== Schizosaccharomyces pombe ppc89, Spindle pole body protein ppc89 [Q10218] ==

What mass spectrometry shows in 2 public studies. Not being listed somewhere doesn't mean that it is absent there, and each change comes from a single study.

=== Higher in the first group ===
- thiamine (5 h, slp1 repression) vs 0 h — fission yeast p41-nmt1:slp1 cells grown in EMM — quantified only in 5 h thiamine (n=4)
- thiamine (6 h, slp1 repression) vs 0 h — fission yeast p41-nmt1:slp1 cells grown in EMM — quantified only in 6 h thiamine (n=4)

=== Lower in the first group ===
- phosphate-free medium for 12 h vs before starvation — Schizosaccharomyces pombe whole-cell lysates — 1.3-fold
- phosphate-free medium for 24 h vs before starvation — Schizosaccharomyces pombe whole-cell lysates — 1.3-fold